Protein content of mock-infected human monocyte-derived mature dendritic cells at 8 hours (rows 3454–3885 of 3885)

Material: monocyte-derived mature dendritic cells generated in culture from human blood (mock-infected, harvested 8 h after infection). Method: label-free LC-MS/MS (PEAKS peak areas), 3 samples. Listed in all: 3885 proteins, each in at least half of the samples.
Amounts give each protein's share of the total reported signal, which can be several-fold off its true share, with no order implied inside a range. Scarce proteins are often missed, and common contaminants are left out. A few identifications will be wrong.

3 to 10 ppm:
gene	protein_name
AACS	Acetoacetyl-CoA synthetase
AARS2	Alanine--tRNA ligase, mitochondrial
ABI3	ABI gene family member 3
ACSF3	Malonate--CoA ligase ACSF3, mitochondrial
AFMID	Kynurenine formamidase
ALDH5A1	Succinate-semialdehyde dehydrogenase mitochondrial
ALDH7A1	Alpha-aminoadipic semialdehyde dehydrogenase
AMDHD2	N-acetylglucosamine-6-phosphate deacetylase
ANO10	Anoctamin-10
AP5B1	AP-5 complex subunit beta-1
AP5M1	AP-5 complex subunit mu-1
APOD	Apolipoprotein D
ARAP2	Arf-GAP with Rho-GAP domain, ANK repeat and PH domain-containing protein 2
ARHGEF17	Rho guanine nucleotide exchange factor 17
ARIH2	E3 ubiquitin-protein ligase ARIH2
ARL6IP4	ADP-ribosylation factor-like protein 6-interacting protein 4
ARMC8	Armadillo repeat-containing protein 8
ATE1	Arginyl-tRNA--protein transferase 1
ATG2A	Autophagy-related protein 2 homolog A
ATG9A	Autophagy-related protein 9A
ATP11B	Phospholipid-transporting ATPase IF
ATP13A3	Polyamine-transporting ATPase 13A3
ATP9B	Probable phospholipid-transporting ATPase IIB
BCAP29	B-cell receptor-associated protein 29
BLOC1S3	Biogenesis of lysosome-related organelles complex 1 subunit 3
BNIP2	BCL2/adenovirus E1B 19 kDa protein-interacting protein 2
BRAP	BRCA1-associated protein
BSDC1	BSD domain-containing protein 1
C12orf43	Chromosome 12 open reading frame 43 isoform CRA_b
C19orf25	UPF0449 protein C19orf25
C1orf122	Uncharacterized protein C1orf122
C4A	Complement C4-A
CAPN7	Calpain-7
CASP6	Caspase-6
CC2D1A	Coiled-coil and C2 domain-containing protein 1A
CCNDBP1	Cyclin-D1-binding protein 1
CDC23	Cell division cycle protein 23 homolog
CDC34	Ubiquitin-conjugating enzyme E2 R1
CHM	Rab proteins geranylgeranyltransferase component A 1
CNOT10	CCR4-NOT transcription complex subunit 10
CNOT4	CCR4-NOT transcription complex subunit 4
CPSF4	Cleavage and polyadenylation-specificity factor subunit 4
CSNK1A1	Casein kinase I isoform alpha
CSNK1D	Casein kinase I isoform delta
CSTF2T	Cleavage stimulation factor subunit 2 tau variant
CTBS	Di-N-acetylchitobiase
CTCF	Transcriptional repressor CTCF
CWF19L1	CWF19-like protein 1
DCAF1	DDB1- and CUL4-associated factor 1
DCHS2	Protocadherin-23
DDX18	ATP-dependent RNA helicase DDX18
DDX24	ATP-dependent RNA helicase DDX24
DENND1A	DENN domain-containing protein 1A
DENND4A	C-myc promoter-binding protein
DHRS1	Dehydrogenase/reductase SDR family member 1
DHX16	Pre-mRNA-splicing factor ATP-dependent RNA helicase DHX16
DHX29	ATP-dependent RNA helicase DHX29
DICER1	Endoribonuclease Dicer
DOCK1	Dedicator of cytokinesis protein 1
DOK3	Docking protein 3
DPYD	Dihydropyrimidine dehydrogenase [NADP(+)]
DSP	Desmoplakin
EEFSEC	Selenocysteine-specific elongation factor
EIF2B4	Translation initiation factor eIF-2B subunit delta
ELF1	ETS-related transcription factor Elf-1
ELP2	Elongator complex protein 2
ENDOD1	Endonuclease domain-containing 1 protein
ENO2	Gamma-enolase
ENOSF1	Mitochondrial enolase superfamily member 1
EPB41L1	Band 4.1-like protein 1
EPDR1	Mammalian ependymin-related protein 1
ERBIN	Erbin
EXOSC1	Exosome complex component CSL4
EXOSC4	Exosome complex component RRP41
FAM177A1	Protein FAM177A1
FAM219B	Protein FAM219B
FARP2	FERM, ARHGEF and pleckstrin domain-containing protein 2
FBXW11	F-box/WD repeat-containing protein 11
FOXO3	Forkhead box protein O3
FPGT	Fucose-1-phosphate guanylyltransferase
GABARAP	Gamma-aminobutyric acid receptor-associated protein
GATAD2B	Transcriptional repressor p66-beta
GDAP2	Ganglioside-induced differentiation-associated protein 2
GFER	FAD-linked sulfhydryl oxidase ALR
GFM2	Ribosome-releasing factor 2, mitochondrial
GGPS1	Geranylgeranyl pyrophosphate synthase
GPKOW	G-patch domain and KOW motifs-containing protein
GRAMD4	GRAM domain-containing protein 4
HS2ST1	Heparan sulfate 2-O-sulfotransferase 1
HSD17B7	3-keto-steroid reductase/17-beta-hydroxysteroid dehydrogenase 7
HSD17B8	(3R)-3-hydroxyacyl-CoA dehydrogenase
IGSF3	Immunoglobulin superfamily member 3
IL18	Interleukin-18
INPP5B	Type II inositol 1,4,5-trisphosphate 5-phosphatase
IPO11	Importin-11
IREB2	Iron-responsive element-binding protein 2
ISG15	Ubiquitin-like protein ISG15
ISY1	Pre-mRNA-splicing factor ISY1 homolog
ITGAV	Integrin alpha-V
ITSN1	Intersectin-1
JAK2	Tyrosine-protein kinase JAK2
JAK3	Tyrosine-protein kinase JAK3
KCNQ1	Potassium voltage-gated channel subfamily KQT member 1
KHNYN	Protein KHNYN
KIF3B	Kinesin-like protein KIF3B
KLC2	Kinesin light chain 2
KLF13	Krueppel-like factor 13
L3MBTL4	Lethal(3)malignant brain tumor-like protein 4
LAIR1	Leukocyte-associated immunoglobulin-like receptor 1
LAT2	Linker for activation of T-cells family member 2
LCP2	Lymphocyte cytosolic protein 2
LRCH1	Leucine-rich repeat and calponin homology domain-containing protein 1
LRMP	Lymphoid-restricted membrane protein
LUC7L	Putative RNA-binding protein Luc7-like 1
MAP3K1	Mitogen-activated protein kinase kinase kinase 1
MARK3	MAP/microtubule affinity-regulating kinase 3
MBP	Myelin basic protein
MCUR1	Mitochondrial calcium uniporter regulator 1
MED24	Mediator of RNA polymerase II transcription subunit 24
MKL1	MKL/myocardin-like protein 1
MLKL	Mixed lineage kinase domain-like protein
MMP25	Matrix metalloproteinase-25
MON2	Protein MON2 homolog
MRPL3	39S ribosomal protein L3 mitochondrial
MRPL4	39S ribosomal protein L4 mitochondrial
MRPL47	Large ribosomal subunit protein uL29m
MRTO4	mRNA turnover protein 4 homolog
MTFR1L	Mitochondrial fission regulator 1-like
MTHFD1L	Monofunctional C1-tetrahydrofolate synthase, mitochondrial
MTM1	Myotubularin
MTOR	Serine/threonine-protein kinase mTOR
MYBBP1A	Myb-binding protein 1A
NACA4P	Putative nascent polypeptide-associated complex subunit alpha-like protein
NADK	NAD kinase
NBN	Nibrin
NCOA7	Nuclear receptor coactivator 7
NDUFA11	NADH dehydrogenase [ubiquinone] 1 alpha subcomplex subunit 11
NEDD8	Ubiquitin-like protein NEDD8
NFS1	Cysteine desulfurase
NFYC	Nuclear transcription factor Y subunit gamma
NOL9	Polynucleotide 5'-hydroxyl-kinase NOL9
NR3C1	Glucocorticoid receptor
NUDCD3	NudC domain-containing protein 3
NUP35	Nucleoporin NUP35
NUP37	Nucleoporin Nup37
OXR1	Oxidation resistance protein 1
P3H1	Prolyl 3-hydroxylase 1
PANK2	Pantothenate kinase 2, mitochondrial
PARP9	Protein mono-ADP-ribosyltransferase PARP9
PAXBP1	PAX3- and PAX7-binding protein 1
PCYOX1L	Prenylcysteine oxidase 1-like
PDE4A	3',5'-cyclic-AMP phosphodiesterase 4A
PHF6	PHD finger protein 6
PIGU	GPI-anchor transamidase component PIGU
PIP4K2B	Phosphatidylinositol 5-phosphate 4-kinase type-2 beta
PIP5K1C	Phosphatidylinositol 4-phosphate 5-kinase type-1 gamma
PKD2	Polycystin-2
PLXNC1	Plexin-C1
POGLUT3	Protein O-glucosyltransferase 3
POLR2I	DNA-directed RNA polymerase II subunit RPB9
POP1	Ribonucleases P/MRP protein subunit POP1
PPM1L	Protein phosphatase 1L
PPP1R16B	Protein phosphatase 1 regulatory inhibitor subunit 16B
PPWD1	Peptidylprolyl isomerase domain and WD repeat-containing protein 1
PRPF39	Pre-mRNA-processing factor 39
PTGR2	Prostaglandin reductase 2
PTMA	Prothymosin alpha
RALBP1	RalA-binding protein 1
RBBP6	E3 ubiquitin-protein ligase RBBP6
RBM33	RNA-binding protein 33
RCOR1	REST corepressor 1
REPS1	RalBP1-associated Eps domain-containing protein 1
RINT1	RAD50-interacting protein 1
RPTOR	Regulatory-associated protein of mTOR
RSF1	Remodeling and spacing factor 1
RSRC2	Arginine/serine-rich coiled-coil protein 2
RTN2	Reticulon-2
SAMD9	Sterile alpha motif domain-containing protein 9
SCAF1	Splicing factor, arginine/serine-rich 19
SCAF11	Protein SCAF11
SCO2	Protein SCO2 homolog, mitochondrial
SEMA4C	Semaphorin-4C
SHOC2	Leucine-rich repeat protein SHOC-2
SLC38A10	Solute carrier family 38 member 10
SLC4A2	Anion exchange protein 2
SLC9A7	Sodium/hydrogen exchanger
SMPD4	Sphingomyelin phosphodiesterase 4
SNX15	Sorting nexin-15
SOCS2	Suppressor of cytokine signaling 2
SPATS2	Spermatogenesis-associated serine-rich protein 2
SPEN	Msx2-interacting protein
SRA1	Steroid receptor RNA activator 1
SRPK1	SRSF protein kinase 1
SRR	Serine racemase
SRSF12	Serine/arginine-rich splicing factor 12
STIM2	Stromal interaction molecule 2
STK11IP	Serine/threonine-protein kinase 11-interacting protein
STK3	Serine/threonine-protein kinase 3
STRIP1	Striatin-interacting protein 1
STXBP1	Syntaxin-binding protein 1
TANGO2	Transport and Golgi organization protein 2 homolog
TAOK1	Serine/threonine-protein kinase TAO1
TBC1D17	TBC1 domain family member 17
TBC1D24	TBC1 domain family member 24
TBC1D2B	TBC1 domain family member 2B
TBCC	Tubulin-specific chaperone C
TJAP1	Tight junction-associated protein 1
TMEM245	Transmembrane protein 245
TNFAIP8L3	Tumor necrosis factor alpha-induced protein 8-like protein 3
TNRC11	Mediator of RNA polymerase II transcription subunit 12
TOR1B	Torsin-1B
TOX4	TOX high mobility group box family member 4
TP53BP1	TP53-binding protein 1
TRAF3IP3	TRAF3-interacting JNK-activating modulator
TRAF6	TNF receptor-associated factor 6
TRAPPC13	Trafficking protein particle complex subunit 13
TRHDE	Thyrotropin-releasing hormone-degrading ectoenzyme
TRIM33	E3 ubiquitin-protein ligase TRIM33
TRIO	Triple functional domain protein
TRIP11	Thyroid receptor-interacting protein 11
TRMT61A	tRNA (adenine(58)-N(1))-methyltransferase catalytic subunit TRMT61A
TSC2	Tuberin
TSPAN14	Tetraspanin
TSPAN33	Tetraspanin-33
TUBGCP3	Gamma-tubulin complex component 3
UBE2E1	Ubiquitin-conjugating enzyme E2 E1
UBR1	E3 ubiquitin-protein ligase UBR1
UBR2	E3 ubiquitin-protein ligase UBR2
UNC79	Protein unc-79 homolog
USP19	Ubiquitin carboxyl-terminal hydrolase 19
VPS50	Syndetin
VPS52	Vacuolar protein sorting-associated protein 52 homolog
VPS8	Vacuolar protein sorting-associated protein 8 homolog
VRK2	Serine/threonine-protein kinase VRK2
WDR18	WD repeat-containing protein 18
WDR4	tRNA (guanine-N(7)-)-methyltransferase non-catalytic subunit WDR4
WDR45	WD repeat domain phosphoinositide-interacting protein 4
WDR45B	WD repeat domain phosphoinositide-interacting protein 3
XIAP	E3 ubiquitin-protein ligase XIAP
YTHDF1	YTH domain-containing family protein 1
ZC3H11A	Zinc finger CCCH domain-containing protein 11A
ZGPAT	Zinc finger CCCH-type with G patch domain-containing protein
ZNF330	Zinc finger protein 330
ZNF622	Cytoplasmic 60S subunit biogenesis factor ZNF622
ZNF638	Zinc finger protein 638
ZNF865	Zinc finger protein 865
ZNRF2	E3 ubiquitin-protein ligase ZNRF2

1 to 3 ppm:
gene	protein_name
AASDHPPT	L-aminoadipate-semialdehyde dehydrogenase-phosphopantetheinyl transferase
ABI2	Abl interactor 2
ACAP1	Arf-GAP with coiled-coil, ANK repeat and PH domain-containing protein 1
ADNP	Activity-dependent neuroprotector homeobox protein
AGO1	Protein argonaute-1
AGPAT4	1-acyl-sn-glycerol-3-phosphate acyltransferase delta
AGTPBP1	Cytosolic carboxypeptidase 1
AKAP9	A-kinase anchor protein 9
AP4E1	AP-4 complex subunit epsilon-1
ARHGAP12	ARHGAP12 protein
ARHGAP9	Rho GTPase-activating protein 9
ARMCX3	Armadillo repeat-containing X-linked protein 3
ATG14	Beclin 1-associated autophagy-related key regulator
BAG4	BAG family molecular chaperone regulator 4
BOD1L1	Biorientation of chromosomes in cell division protein 1-like 1
CAB39L	Calcium-binding protein 39-like
CACUL1	CDK2-associated and cullin domain-containing protein 1
CASP10	Caspase-10
CDK6	Cyclin-dependent kinase 6
CEP350	Centrosome-associated protein 350
CHD8	Chromodomain-helicase-DNA-binding protein 8
CPNE8	Copine-8
CRELD1	Protein disulfide isomerase CRELD1
CWC22	Pre-mRNA-splicing factor CWC22 homolog
DBN1	Drebrin
DDHD2	Triacylglycerol hydrolase DDHD2
DDX47	Probable ATP-dependent RNA helicase DDX47
DDX58	Probable ATP-dependent RNA helicase DDX58
DENND4C	DENN domain-containing protein 4C
DIP2B	Disco-interacting protein 2 homolog B
DNAJC1	DnaJ homolog subfamily C member 1
DNAJC9	DnaJ homolog subfamily C member 9
DNM3	Dynamin-3
DRG2	Developmentally-regulated GTP-binding protein 2
EIF2AK2	Interferon-induced, double-stranded RNA-activated protein kinase
EIF4G3	Eukaryotic translation initiation factor 4 gamma 3
ELP1	Elongator complex protein 1
EMB	Embigin
EP400	E1A-binding protein p400
EPN2	Epsin-2
EXOC6	Exocyst complex component 6
EXOSC5	Exosome complex component RRP46
FADS1	Fatty acid desaturase 1
FAM117A	Protein FAM117A
FBLL1	RNA 2'-O-methyltransferase FBLL1
FBXO6	F-box only protein 6
FNBP4	Formin-binding protein 4
GATAD2A	Transcriptional repressor p66-alpha
GBA2	Non-lysosomal glucosylceramidase
GCC1	GRIP and coiled-coil domain-containing protein 1
GPALPP1	GPALPP motifs-containing protein 1
GTF3C1	General transcription factor 3C polypeptide 1
HAT1	Histone acetyltransferase type B catalytic subunit
HAX1	HCLS1-associated protein X-1
HEATR6	HEAT repeat-containing protein 6
HERC1	Probable E3 ubiquitin-protein ligase HERC1
HIVEP1	Zinc finger protein 40
HPS6	BLOC-2 complex member HPS6
HYCC1	Hyccin
IFIH1	Interferon-induced helicase C domain-containing protein 1
IFIT2	Interferon-induced protein with tetratricopeptide repeats 2
IGLL5	Immunoglobulin lambda-like polypeptide 5
INTS4	Integrator complex subunit 4
INTS6	Integrator complex subunit 6
INTS7	Integrator complex subunit 7
IPO4	Importin-4
IPO8	Importin-8
ITPKB	Inositol-trisphosphate 3-kinase B
JAML	Junctional adhesion molecule-like
KASH5	Protein KASH5
KBTBD11	Kelch repeat and BTB domain-containing protein 11
KIAA0100	KIAA0100 isoform CRA_a
KIAA0430	Meiosis arrest female protein 1
KIF21A	Kinesin-like protein KIF21A
LRBA	Lipopolysaccharide-responsive and beige-like anchor protein
LRRK2	Leucine-rich repeat serine/threonine-protein kinase 2
MED1	Mediator of RNA polymerase II transcription subunit 1
MED13	Mediator of RNA polymerase II transcription subunit 13
MRPL19	Large ribosomal subunit protein bL19m
MRPL2	Large ribosomal subunit protein uL2m
MTPAP	Poly(A) RNA polymerase, mitochondrial
NAGLU	Alpha-N-acetylglucosaminidase
NAT10	RNA cytidine acetyltransferase
NCOR2	Nuclear receptor corepressor 2
NIPBL	Nipped-B-like protein
NOL6	Nucleolar protein 6
NOSIP	Nitric oxide synthase-interacting protein
NTAN1	Protein N-terminal asparagine amidohydrolase
OAS2	2'-5'-oligoadenylate synthase 2
OXSM	3-oxoacyl-[acyl-carrier-protein] synthase, mitochondrial
PAF1	RNA polymerase II-associated factor 1 homolog
PAPD5	Non-canonical poly(A) RNA polymerase PAPD5
PCIF1	mRNA (2'-O-methyladenosine-N(6)-)-methyltransferase
PELO	Protein pelota homolog
PHF3	PHD finger protein 3
PIK3CB	Phosphatidylinositol 4,5-bisphosphate 3-kinase catalytic subunit beta isoform
PLCL2	Inactive phospholipase C-like protein 2
PMM1	Phosphomannomutase 1
POGZ	Pogo transposable element with ZNF domain
PPAT	Amidophosphoribosyltransferase
PPP1R12C	Protein phosphatase 1 regulatory subunit 12C
PRKAR2B	cAMP-dependent protein kinase type II-beta regulatory subunit
PRMT9	Protein arginine N-methyltransferase 9
PRPF38B	Pre-mRNA-splicing factor 38B
RAB44	Ras-related protein Rab-44
RAPGEF6	Rap guanine nucleotide exchange factor 6
RARS2	Probable arginine--tRNA ligase, mitochondrial
RB1	Retinoblastoma-associated protein
RFXAP	Regulatory factor X-associated protein
RGS14	Regulator of G-protein signaling 14
RHBDD1	Rhomboid-related protein 4
RNASEL	2-5A-dependent ribonuclease
RNF14	E3 ubiquitin-protein ligase RNF14
RNPS1	RNA-binding protein with serine-rich domain 1
RPRD2	Regulation of nuclear pre-mRNA domain-containing protein 2
RRP12	RRP12-like protein
RWDD4	RWD domain-containing protein 4
SCAF8	SR-related and CTD-associated factor 8
SCRN3	Secernin-3
SCYL3	Protein-associating with the carboxyl-terminal domain of ezrin
SDE2	Splicing regulator SDE2
SECISBP2L	Selenocysteine insertion sequence-binding protein 2-like
SEPSECS	O-phosphoseryl-tRNA(Sec) selenium transferase
SESN3	Sestrin-3
SH3BP5L	SH3 domain-binding protein 5-like
SIK2	Serine/threonine-protein kinase SIK2
SLC12A6	Solute carrier family 12 member 6
SLC2A1	Solute carrier family 2, facilitated glucose transporter member 1
SOS1	Son of sevenless homolog 1
SOWAHC	Ankyrin repeat domain-containing protein SOWAHC
SP100	Nuclear autoantigen Sp-100
SPECC1L	Cytospin-A
SPRYD7	SPRY domain-containing protein 7
SYNJ2BP	Synaptojanin-2-binding protein
TECPR2	Tectonin beta-propeller repeat-containing protein 2
TEPSIN	AP-4 complex accessory subunit Tepsin
TERF2	Telomeric repeat-binding factor 2
TNFRSF4	Tumor necrosis factor receptor superfamily member 4
TNIK	TRAF2 and NCK-interacting protein kinase
TPCN1	Two pore calcium channel protein 1
TPM2	Tropomyosin beta chain
TPRN	Taperin
TRAM1	Translocating chain-associated membrane protein 1
TSSC4	Protein TSSC4
UPF3B	Regulator of nonsense transcripts 3B
USP12	Ubiquitin carboxyl-terminal hydrolase 12
WDR41	WD repeat-containing protein 41
WDR47	WD repeat-containing protein 47
WHAMM	WASP homolog-associated protein with actin, membranes and microtubules
XAB2	Pre-mRNA-splicing factor SYF1
YTHDC2	3'-5' RNA helicase YTHDC2
ZNF516	Zinc finger protein 516
ZW10	Centromere/kinetochore protein zw10 homolog

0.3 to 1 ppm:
symbol	protein_name
APC	Adenomatous polyposis coli protein
CDK17	Cyclin-dependent kinase 17
DHX8	ATP-dependent RNA helicase DHX8
DNMT1	DNA (cytosine-5)-methyltransferase 1
DOCK7	Dedicator of cytokinesis protein 7
GAS6	Growth arrest-specific protein 6
HSH2D	Hematopoietic SH2 domain-containing protein
INTS12	Integrator complex subunit 12
KIAA1429	Protein virilizer homolog
KRI1	Protein KRI1 homolog
METTL1	tRNA (guanine-N(7)-)-methyltransferase
MOV10	Mov10 Moloney leukemia virus 10 homolog (Mouse) isoform CRA_a
MTA3	Metastasis-associated protein MTA3
NFX1	Transcriptional repressor NF-X1
OSBPL1A	Oxysterol-binding protein-related protein 1
PEX1	Peroxisome biogenesis factor 1
PIKFYVE	1-phosphatidylinositol 3-phosphate 5-kinase
PLCB1	Phosphoinositide phospholipase C
POLD1	DNA polymerase
PRKACB	cAMP-dependent protein kinase catalytic subunit beta
RALGAPA1	Ral GTPase-activating protein subunit alpha-1
RBM45	RNA-binding protein 45
RETREG2	Reticulophagy regulator 2
SMG8	Nonsense-mediated mRNA decay factor SMG8
STRBP	Spermatid perinuclear RNA-binding protein
TECPR1	Tectonin beta-propeller repeat-containing protein 1
TGFBRAP1	Transforming growth factor-beta receptor-associated protein 1
THOC3	THO complex subunit 3
TNRC6B	Trinucleotide repeat-containing gene 6B protein
ZFAND5	AN1-type zinc finger protein 5

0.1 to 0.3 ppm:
symbol	name
ABCC4	ATP-binding cassette sub-family C member 4
UBR5	E3 ubiquitin-protein ligase UBR5